**Felis catus CCAR2 Cell cycle and apoptosis regulator 2 [A0ABI8A8M2]**

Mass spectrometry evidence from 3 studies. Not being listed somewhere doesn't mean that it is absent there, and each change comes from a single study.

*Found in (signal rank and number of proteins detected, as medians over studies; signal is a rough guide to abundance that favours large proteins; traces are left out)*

• renal medulla — rank 930 of 2400 (1 study)
• renal cortex — rank 1000 of 2600 (1 study)
• connective tissue — rank 1200 of 1800 (1 study)
• oocytes — rank 1900 of 3200 (1 study)